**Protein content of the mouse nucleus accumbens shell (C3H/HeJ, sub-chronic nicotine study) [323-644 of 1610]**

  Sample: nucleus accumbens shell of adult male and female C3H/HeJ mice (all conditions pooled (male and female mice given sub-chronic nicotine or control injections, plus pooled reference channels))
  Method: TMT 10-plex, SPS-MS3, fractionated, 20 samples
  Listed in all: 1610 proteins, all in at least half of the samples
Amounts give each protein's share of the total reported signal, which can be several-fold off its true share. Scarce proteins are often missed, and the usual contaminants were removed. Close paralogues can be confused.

Gene	Accession	Protein name	Share (%)
Hnrnpu	Q8VEK3	Heterogeneous nuclear ribonucleoprotein U	0.071
Phb1	P67778	Prohibitin 1	0.07
Mapk1	P63085	Mitogen-activated protein kinase 1	0.07
Ca2	P00920	Carbonic anhydrase 2	0.069
Nfasc	Q810U3	Neurofascin	0.069
Cct4	P80315	T-complex protein 1 subunit delta	0.069
Calb1	P12658	Calbindin	0.068
Cct3	P80318	T-complex protein 1 subunit gamma	0.068
Atp5f1d	Q9D3D9	ATP synthase F(1) complex subunit delta, mitochondrial	0.068
Pcp4l1	Q6W8Q3	Purkinje cell protein 4-like protein 1	0.068
Hnrnpa3	Q8BG05	Heterogeneous nuclear ribonucleoprotein A3	0.068
Map2k1	P31938	Dual specificity mitogen-activated protein kinase kinase 1	0.067
Alcam	Q61490	CD166 antigen	0.067
Gdi2	Q61598	Rab GDP dissociation inhibitor beta	0.067
Psd3	Q2PFD7	PH and SEC7 domain-containing protein 3	0.067
Cadps	Q80TJ1	Calcium-dependent secretion activator 1	0.067
Ddah1	Q9CWS0	N(G),N(G)-dimethylarginine dimethylaminohydrolase 1	0.066
Lasp1	Q61792	LIM and SH3 domain protein 1	0.066
Pgm1	Q9D0F9	Phosphoglucomutase-1	0.066
Hras	Q61411	GTPase HRas	0.066
Tcp1	P11983	T-complex protein 1 subunit alpha	0.066
Cox7c	P17665	Cytochrome c oxidase subunit 7C, mitochondrial	0.065
Rps3	P62908	Small ribosomal subunit protein uS3	0.065
Dbi	P31786	Acyl-CoA-binding protein	0.065
Ube2n	P61089	Ubiquitin-conjugating enzyme E2 N	0.065
Tmod2	Q9JKK7	Tropomodulin-2	0.065
Coro1a	O89053	Coronin-1A	0.065
Hint1	P70349	Adenosine 5'-monophosphoramidase HINT1	0.065
Ppa1	Q9D819	Inorganic pyrophosphatase	0.064
Gnaz	O70443	Guanine nucleotide-binding protein G(z) subunit alpha	0.064
Suclg1	Q9WUM5	Succinate--CoA ligase [ADP/GDP-forming] subunit alpha, mitochondrial	0.064
Scrn1	Q9CZC8	Secernin-1	0.064
Shank3	Q4ACU6	SH3 and multiple ankyrin repeat domains protein 3	0.063
Dbn1	Q9QXS6	Drebrin	0.063
Usp5	P56399	Ubiquitin carboxyl-terminal hydrolase 5	0.062
Cct7	P80313	T-complex protein 1 subunit eta	0.062
Cct6a	P80317	T-complex protein 1 subunit zeta	0.062
Sdhb	Q9CQA3	Succinate dehydrogenase [ubiquinone] iron-sulfur subunit, mitochondrial	0.062
Gad2	P48320	Glutamate decarboxylase 2	0.061
Rplp0	P14869	Large ribosomal subunit protein uL10	0.061
Srcin1	Q9QWI6	SRC kinase signaling inhibitor 1	0.061
Septin3	Q9Z1S5	Neuronal-specific septin-3	0.061
Ndufa10	Q99LC3	NADH dehydrogenase [ubiquinone] 1 alpha subcomplex subunit 10, mitochondrial	0.061
Pdhx	Q8BKZ9	Pyruvate dehydrogenase protein X component, mitochondrial	0.061
H3-3a/H3c2/H3c1/…	P84244	Histone H3.3	0.06
Camk4	P08414	Calcium/calmodulin-dependent protein kinase type IV	0.06
Pc	Q05920	Pyruvate carboxylase, mitochondrial	0.059
Ndufa7	Q9Z1P6	NADH dehydrogenase [ubiquinone] 1 alpha subcomplex subunit 7	0.059
Th	P24529	Tyrosine 3-monooxygenase	0.059
Arfgap1	Q9EPJ9	ADP-ribosylation factor GTPase-activating protein 1	0.059
Ptpn5	P54830	Tyrosine-protein phosphatase non-receptor type 5	0.059
Mog	Q61885	Myelin-oligodendrocyte glycoprotein	0.059
Crym	O54983	Ketimine reductase mu-crystallin	0.058
Sncb	Q91ZZ3	Beta-synuclein	0.058
Syngr3	Q8R191	Synaptogyrin-3	0.058
Atp6v1g2	Q9WTT4	V-type proton ATPase subunit G 2	0.057
Pcbp1	P60335	Poly(rC)-binding protein 1	0.057
Etfb	Q9DCW4	Electron transfer flavoprotein subunit beta	0.057
Gls	D3Z7P3	Glutaminase kidney isoform, mitochondrial	0.057
Dnajc5	P60904	DnaJ homolog subfamily C member 5	0.057
Mtpn	P62774	Myotrophin	0.057
Rap1gap	A2ALS5	Rap1 GTPase-activating protein 1	0.056
Ptms	Q9D0J8	Parathymosin	0.055
Rab1b	Q9D1G1	Ras-related protein Rab-1B	0.055
Nckap1	P28660	Nck-associated protein 1	0.055
Rhoa/Rhoc	Q9QUI0	Transforming protein RhoA	0.055
Phb2	O35129	Prohibitin-2	0.055
Rtn4	Q99P72	Reticulon-4	0.055
Uqcrq	Q9CQ69	Cytochrome b-c1 complex subunit 8	0.055
Srr	Q9QZX7	Serine racemase	0.054
Cyfip2	Q5SQX6	Cytoplasmic FMR1-interacting protein 2	0.054
Chchd3	Q9CRB9	MICOS complex subunit Mic19	0.054
Arpc2	Q9CVB6	Actin-related protein 2/3 complex subunit 2	0.053
Psma5	Q9Z2U1	Proteasome subunit alpha type-5	0.053
Ndufa9	Q9DC69	NADH dehydrogenase [ubiquinone] 1 alpha subcomplex subunit 9, mitochondrial	0.053
Idh3g	P70404	Isocitrate dehydrogenase [NAD] subunit gamma 1, mitochondrial	0.053
Ndufs3	Q9DCT2	NADH dehydrogenase [ubiquinone] iron-sulfur protein 3, mitochondrial	0.053
Pcmt1	P23506	Protein-L-isoaspartate(D-aspartate) O-methyltransferase	0.053
Anks1b	Q8BIZ1	Ankyrin repeat and sterile alpha motif domain-containing protein 1B	0.053
Fus	P56959	RNA-binding protein FUS	0.052
Itpr1	P11881	Inositol 1,4,5-trisphosphate-gated calcium channel ITPR1	0.052
Ctsd	P18242	Cathepsin D	0.052
Aldh2	P47738	Aldehyde dehydrogenase, mitochondrial	0.052
Dctn1	O08788	Dynactin subunit 1	0.052
Rps3a	P97351	Small ribosomal subunit protein eS1	0.052
Dclk1	Q9JLM8	Serine/threonine-protein kinase DCLK1	0.052
Sfpq	Q8VIJ6	Splicing factor, proline- and glutamine-rich	0.051
Glod4	Q9CPV4	Glyoxalase domain-containing protein 4	0.051
Dmxl2	Q8BPN8	DmX-like protein 2	0.051
Fis1	Q9CQ92	Mitochondrial fission 1 protein	0.051
Taldo1	Q93092	Transaldolase	0.05
Arpc4	P59999	Actin-related protein 2/3 complex subunit 4	0.05
Epb41l2	O70318	Band 4.1-like protein 2	0.05
Ndufs4	Q9CXZ1	NADH dehydrogenase [ubiquinone] iron-sulfur protein 4, mitochondrial	0.05
Tceal5	Q8CCT4	Transcription elongation factor A protein-like 5	0.05
Set	Q9EQU5	Protein SET	0.05
H2ax/H2aj/H2ac20/…	P27661	Histone H2AX	0.05
Cct5	P80316	T-complex protein 1 subunit epsilon	0.05
Myl6	Q60605	Myosin light polypeptide 6	0.05
Ppp2r2a	Q6P1F6	Serine/threonine-protein phosphatase 2A 55 kDa regulatory subunit B alpha isoform	0.048
Itpka	Q8R071	Inositol-trisphosphate 3-kinase A	0.048
Ndufb10	Q9DCS9	NADH dehydrogenase [ubiquinone] 1 beta subcomplex subunit 10	0.048
Ddx5	Q61656	Probable ATP-dependent RNA helicase DDX5	0.048
P4hb	P09103	Protein disulfide-isomerase	0.048
Cops4	O88544	COP9 signalosome complex subunit 4	0.048
Ndufs2	Q91WD5	NADH dehydrogenase [ubiquinone] iron-sulfur protein 2, mitochondrial	0.048
Homer1	Q9Z2Y3	Homer protein homolog 1	0.047
Cct2	P80314	T-complex protein 1 subunit beta	0.047
Rbmxl1/Rbmx	Q91VM5	RNA binding motif protein, X-linked-like-1	0.047
Uqcrh	P99028	Cytochrome b-c1 complex subunit 6, mitochondrial	0.047
Dynll2	Q9D0M5	Dynein light chain 2, cytoplasmic	0.047
Vps35	Q9EQH3	Vacuolar protein sorting-associated protein 35	0.047
Eef1a1	P10126	Elongation factor 1-alpha 1	0.047
Gng3	P63216	Guanine nucleotide-binding protein G(I)/G(S)/G(O) subunit gamma-3	0.047
Slc25a11	Q9CR62	Mitochondrial 2-oxoglutarate/malate carrier protein	0.046
Ndufs7	Q9DC70	NADH dehydrogenase [ubiquinone] iron-sulfur protein 7, mitochondrial	0.046
Psma7/Psma8	Q9Z2U0	Proteasome subunit alpha type-7	0.046
Rtn3	Q9ES97	Reticulon-3	0.046
Nrgn	P60761	Neurogranin	0.046
Dbnl	Q62418	Drebrin-like protein	0.046
Ndufv2	Q9D6J6	NADH dehydrogenase [ubiquinone] flavoprotein 2, mitochondrial	0.045
Crip2	Q9DCT8	Cysteine-rich protein 2	0.045
Ly6h	Q9WUC3	Lymphocyte antigen 6H	0.045
Ap1b1	O35643	AP-1 complex subunit beta-1	0.045
Letm1	Q9Z2I0	Mitochondrial proton/calcium exchanger protein	0.045
Dnajc6	Q80TZ3	Auxilin	0.045
Nsfl1c	Q9CZ44	NSFL1 cofactor p47	0.045
Abi1	Q8CBW3	Abl interactor 1	0.045
Psap	Q61207	Prosaposin	0.044
Napa	Q9DB05	Alpha-soluble NSF attachment protein	0.044
Dpp6	Q9Z218	A-type potassium channel modulatory protein DPP6	0.044
Rph3a	P47708	Rabphilin-3A	0.044
Akr1b1	P45376	Aldo-keto reductase family 1 member B1	0.044
Ctbp1	O88712	C-terminal-binding protein 1	0.044
Rufy3	Q9D394	Protein RUFY3	0.043
Capza2	P47754	F-actin-capping protein subunit alpha-2	0.043
Tln2	Q71LX4	Talin-2	0.043
Anp32a	O35381	Acidic leucine-rich nuclear phosphoprotein 32 family member A	0.043
Phyhip	Q8K0S0	Phytanoyl-CoA hydroxylase-interacting protein	0.043
Ndufb9	Q9CQJ8	NADH dehydrogenase [ubiquinone] 1 beta subcomplex subunit 9	0.043
Icam5	Q60625	Intercellular adhesion molecule 5	0.043
Rpl5	P47962	Large ribosomal subunit protein uL18	0.043
Gstp1/Gstp2	P19157	Glutathione S-transferase P 1	0.042
Ptprz1	B9EKR1	Receptor-type tyrosine-protein phosphatase zeta	0.042
St13	Q99L47	Hsc70-interacting protein	0.042
Nnt	Q61941	NAD(P) transhydrogenase, mitochondrial	0.042
Phgdh	Q61753	D-3-phosphoglycerate dehydrogenase	0.042
Rab14	Q91V41	Ras-related protein Rab-14	0.042
Hadha	Q8BMS1	Trifunctional enzyme subunit alpha, mitochondrial	0.042
Vps29	Q9QZ88	Vacuolar protein sorting-associated protein 29	0.042
Scamp1	Q8K021	Secretory carrier-associated membrane protein 1	0.042
Ndufb4	Q9CQC7	NADH dehydrogenase [ubiquinone] 1 beta subcomplex subunit 4	0.042
Hpcal4	Q8BGZ1	Hippocalcin-like protein 4	0.041
Gnal	Q8CGK7	Guanine nucleotide-binding protein G(olf) subunit alpha	0.041
Aldh1l1	Q8R0Y6	Cytosolic 10-formyltetrahydrofolate dehydrogenase	0.041
Nipsnap2	O55126	Protein NipSnap homolog 2	0.041
H2az2/H2az1	Q3THW5	Histone H2A.V	0.041
Ppid	Q9CR16	Peptidyl-prolyl cis-trans isomerase D	0.041
Rap2b/Rap2c	P61226	Ras-related protein Rap-2b	0.041
Lgi1	Q9JIA1	Leucine-rich glioma-inactivated protein 1	0.041
Npm1	Q61937	Nucleophosmin	0.041
Ndufs6	P52503	NADH dehydrogenase [ubiquinone] iron-sulfur protein 6, mitochondrial	0.04
Ndufs8	Q8K3J1	NADH dehydrogenase [ubiquinone] iron-sulfur protein 8, mitochondrial	0.04
Actr1a	P61164	Alpha-centractin	0.04
Pcsk1n	Q9QXV0	ProSAAS	0.04
Nrcam	Q810U4	Neuronal cell adhesion molecule	0.04
Ndufb11	O09111	NADH dehydrogenase [ubiquinone] 1 beta subcomplex subunit 11, mitochondrial	0.04
Cox6c	Q9CPQ1	Cytochrome c oxidase subunit 6C	0.04
Rhob	P62746	Rho-related GTP-binding protein RhoB	0.04
Slc8a2	Q8K596	Sodium/calcium exchanger 2	0.039
Gmfb	Q9CQI3	Glia maturation factor beta	0.039
Phactr1	Q2M3X8	Phosphatase and actin regulator 1	0.039
Ube2m	P61082	NEDD8-conjugating enzyme Ubc12	0.039
Pde10a	Q8CA95	cAMP and cAMP-inhibited cGMP 3',5'-cyclic phosphodiesterase 10A	0.039
Wfs1	P56695	Wolframin	0.039
Idh1	O88844	Isocitrate dehydrogenase [NADP] cytoplasmic	0.039
Akr1a1	Q9JII6	Aldo-keto reductase family 1 member A1	0.039
Kpnb1	P70168	Importin subunit beta-1	0.039
Rab7a	P51150	Ras-related protein Rab-7a	0.039
Psma1	Q9R1P4	Proteasome subunit alpha type-1	0.039
Skp1	Q9WTX5	S-phase kinase-associated protein 1	0.038
Eif4b	Q8BGD9	Eukaryotic translation initiation factor 4B	0.038
Rpsa	P14206	Small ribosomal subunit protein uS2	0.038
Nherf1	P70441	Na(+)/H(+) exchange regulatory cofactor NHE-RF1	0.038
Ndrg2	Q9QYG0	Protein NDRG2	0.038
Cnrip1	Q5M8N0	CB1 cannabinoid receptor-interacting protein 1	0.038
Ak1	Q9R0Y5	Adenylate kinase isoenzyme 1	0.037
Cbr1	P48758	Carbonyl reductase [NADPH] 1	0.037
Rab11b/Rab11a	P46638	Ras-related protein Rab-11B	0.037
Anxa5	P48036	Annexin A5	0.037
Pabpc1	P29341	Polyadenylate-binding protein 1	0.037
Gpd1l	Q3ULJ0	Glycerol-3-phosphate dehydrogenase 1-like protein	0.037
Cap2	Q9CYT6	Adenylyl cyclase-associated protein 2	0.037
Tf	Q921I1	Serotransferrin	0.037
Rab10	P61027	Ras-related protein Rab-10	0.037
Pafah1b1	P63005	Platelet-activating factor acetylhydrolase IB subunit beta	0.037
Ptma	P26350	Prothymosin alpha	0.037
Rab3c	P62823	Ras-related protein Rab-3C	0.037
Gnai1	B2RSH2	Guanine nucleotide-binding protein G(i) subunit alpha-1	0.037
Vat1	Q62465	Synaptic vesicle membrane protein VAT-1 homolog	0.036
Gng12	Q9DAS9	Guanine nucleotide-binding protein G(I)/G(S)/G(O) subunit gamma-12	0.036
Sh3glb2	Q8R3V5	Endophilin-B2	0.036
Qdpr	Q8BVI4	Dihydropteridine reductase	0.036
Eef1g	Q9D8N0	Elongation factor 1-gamma	0.036
Ndufb5	Q9CQH3	NADH dehydrogenase [ubiquinone] 1 beta subcomplex subunit 5, mitochondrial	0.036
Ncan	P55066	Neurocan core protein	0.036
Hnrnpc	Q9Z204	Heterogeneous nuclear ribonucleoproteins C1/C2	0.035
Cst3	P21460	Cystatin-C	0.035
Marcksl1	P28667	MARCKS-related protein	0.035
Rpl13	P47963	Large ribosomal subunit protein eL13	0.035
Hnrnph1	O35737	Heterogeneous nuclear ribonucleoprotein H	0.035
Gnaq	P21279	Guanine nucleotide-binding protein G(q) subunit alpha	0.035
Purb	O35295	Transcriptional regulator protein Pur-beta	0.035
Vat1l	Q80TB8	Synaptic vesicle membrane protein VAT-1 homolog-like	0.034
Gnb5	P62881	Guanine nucleotide-binding protein subunit beta-5	0.034
Cplx1	P63040	Complexin-1	0.034
Ap3d1	O54774	AP-3 complex subunit delta-1	0.034
Mapre3	Q6PER3	Microtubule-associated protein RP/EB family member 3	0.034
Myh9	Q8VDD5	Myosin-9	0.034
Mtx2	O88441	Metaxin-2	0.034
Cpne5	Q8JZW4	Copine-5	0.034
Fasn	P19096	Fatty acid synthase	0.034
Csrp1	P97315	Cysteine and glycine-rich protein 1	0.034
Ogt	Q8CGY8	UDP-N-acetylglucosamine--peptide N-acetylglucosaminyltransferase 110 kDa subunit	0.034
Mpp2	Q9WV34	MAGUK p55 subfamily member 2	0.034
Arpc1a	Q9R0Q6	Actin-related protein 2/3 complex subunit 1A	0.034
Rad23b	P54728	UV excision repair protein RAD23 homolog B	0.034
Cyb5b	Q9CQX2	Cytochrome b5 type B	0.034
Psat1	Q99K85	Phosphoserine aminotransferase	0.034
Chchd6	Q91VN4	MICOS complex subunit Mic25	0.033
Prnp	P04925	Major prion protein	0.033
Gphn	Q8BUV3	Gephyrin	0.033
Pak1	O88643	Serine/threonine-protein kinase PAK 1	0.033
Psmc5	P62196	26S proteasome regulatory subunit 8	0.033
Gdap1	O88741	Ganglioside-induced differentiation-associated protein 1	0.033
Wasf1	Q8R5H6	Actin-binding protein WASF1	0.033
Ndufa6	Q9CQZ5	NADH dehydrogenase [ubiquinone] 1 alpha subcomplex subunit 6	0.033
Adh5	P28474	Alcohol dehydrogenase class-3	0.033
Ndufb8	Q9D6J5	NADH dehydrogenase [ubiquinone] 1 beta subcomplex subunit 8, mitochondrial	0.033
Dlg1	Q811D0	Disks large homolog 1	0.033
Mif	P34884	Macrophage migration inhibitory factor	0.033
Dlgap3	Q6PFD5	Disks large-associated protein 3	0.032
Ndufa12	Q7TMF3	NADH dehydrogenase [ubiquinone] 1 alpha subcomplex subunit 12	0.032
Fabp5	Q05816	Fatty acid-binding protein 5	0.032
Ppp3cb	P48453	Serine/threonine-protein phosphatase 2B catalytic subunit beta isoform	0.032
Hagh	Q99KB8	Hydroxyacylglutathione hydrolase, mitochondrial	0.032
Pip5k1c	O70161	Phosphatidylinositol 4-phosphate 5-kinase type-1 gamma	0.032
Apoe	P08226	Apolipoprotein E	0.032
Diras2	Q5PR73	GTP-binding protein Di-Ras2	0.032
Ass1	P16460	Argininosuccinate synthase	0.032
Pgrmc1	O55022	Membrane-associated progesterone receptor component 1	0.032
Gpr158	Q8C419	Metabotropic glycine receptor	0.031
Grb2	Q60631	Growth factor receptor-bound protein 2	0.031
Efhd2	Q9D8Y0	EF-hand domain-containing protein D2	0.031
Atp6v1f	Q9D1K2	V-type proton ATPase subunit F	0.031
Hprt1	P00493	Hypoxanthine-guanine phosphoribosyltransferase	0.031
Slc6a11	P31650	Sodium- and chloride-dependent GABA transporter 3	0.031
Eif4h	Q9WUK2	Eukaryotic translation initiation factor 4H	0.031
Necap1	Q9CR95	Adaptin ear-binding coat-associated protein 1	0.031
Dgkb	Q6NS52	Diacylglycerol kinase beta	0.031
Pals2	Q9JLB0	Protein PALS2	0.03
Coro1c	Q9WUM4	Coronin-1C	0.03
Atl1	Q8BH66	Atlastin-1	0.03
Lin7a/Lin7c	Q8JZS0	Protein lin-7 homolog A	0.03
Omg	Q63912	Oligodendrocyte-myelin glycoprotein	0.03
Ctnnb1	Q02248	Catenin beta-1	0.03
Impa1	O55023	Inositol monophosphatase 1	0.03
Strn	O55106	Striatin	0.03
Sars1	P26638	Serine--tRNA ligase, cytoplasmic	0.03
Atp5mk	Q78IK2	ATP synthase F(0) complex subunit k, mitochondrial	0.029
Smpd3	Q9JJY3	Sphingomyelin phosphodiesterase 3	0.029
Nedd8	P29595	Ubiquitin-like protein NEDD8	0.029
Hapln1	Q9QUP5	Hyaluronan and proteoglycan link protein 1	0.029
Pccb	Q99MN9	Propionyl-CoA carboxylase beta chain, mitochondrial	0.029
Ivd	Q9JHI5	Isovaleryl-CoA dehydrogenase, mitochondrial	0.029
Igsf8	Q8R366	Immunoglobulin superfamily member 8	0.028
Rplp2	P99027	Large ribosomal subunit protein P2	0.028
Arpc5l	Q9D898	Actin-related protein 2/3 complex subunit 5-like protein	0.028
Septin9	Q80UG5	Septin-9	0.028
Kif2a	P28740	Kinesin-like protein KIF2A	0.028
Psmb1	O09061	Proteasome subunit beta type-1	0.028
Ezr	P26040	Ezrin	0.028
Abr	Q5SSL4	Active breakpoint cluster region-related protein	0.028
Calb2	Q08331	Calretinin	0.028
Gad1	P48318	Glutamate decarboxylase 1	0.028
C2cd2l	Q80X80	Phospholipid transfer protein C2CD2L	0.028
Pdxp	P60487	Chronophin	0.028
Nipsnap1	O55125	Protein NipSnap homolog 1	0.027
Khsrp	Q3U0V1	Far upstream element-binding protein 2	0.027
Cotl1	Q9CQI6	Coactosin-like protein	0.027
Nudc	O35685	Nuclear migration protein nudC	0.027
Apoo	Q9DCZ4	MICOS complex subunit Mic26	0.027
Nebl	Q9DC07	LIM zinc-binding domain-containing Nebulette	0.027
Psmd3	P14685	26S proteasome non-ATPase regulatory subunit 3	0.027
Timm9	Q9WV98	Mitochondrial import inner membrane translocase subunit Tim9	0.027
H1-4	P43274	Histone H1.4	0.027
Ctnna2	Q61301	Catenin alpha-2	0.027
Psma4	Q9R1P0	Proteasome subunit alpha type-4	0.027
Gpc1	Q9QZF2	Glypican-1	0.027
Cyria	Q8BHZ0	CYFIP-related Rac1 interactor A	0.026
Pip4k2a	O70172	Phosphatidylinositol 5-phosphate 4-kinase type-2 alpha	0.026
Cds2	Q99L43	Phosphatidate cytidylyltransferase 2	0.026
Septin8	Q8CHH9	Septin-8	0.026
Ablim2	Q8BL65	Actin-binding LIM protein 2	0.026
Acsl6	Q91WC3	Long-chain-fatty-acid--CoA ligase 6	0.026
Cenpv	Q9CXS4	Centromere protein V	0.026
Rps7	P62082	Small ribosomal subunit protein eS7	0.026
Agk	Q9ESW4	Acylglycerol kinase, mitochondrial	0.026
Idh2	P54071	Isocitrate dehydrogenase [NADP], mitochondrial	0.026
Atp2b4	Q6Q477	Plasma membrane calcium-transporting ATPase 4	0.026
Penk	P22005	Proenkephalin-A	0.026
Ugp2	Q91ZJ5	UTP--glucose-1-phosphate uridylyltransferase	0.026
Hp1bp3	Q3TEA8	Heterochromatin protein 1-binding protein 3	0.026
Phyhipl	Q8BGT8	Phytanoyl-CoA hydroxylase-interacting protein-like	0.026
Anxa7	Q07076	Annexin A7	0.026
Rps20	P60867	Small ribosomal subunit protein uS10	0.026
Aars1	Q8BGQ7	Alanine--tRNA ligase, cytoplasmic	0.025
Esd	Q9R0P3	S-formylglutathione hydrolase	0.025
Rps25	P62852	Small ribosomal subunit protein eS25	0.025
Ensa	P60840	Alpha-endosulfine	0.025
Aldh1a1/Aldh1a7	P24549	Aldehyde dehydrogenase 1A1	0.025
Fbxl16	A2RT62	F-box/LRR-repeat protein 16	0.025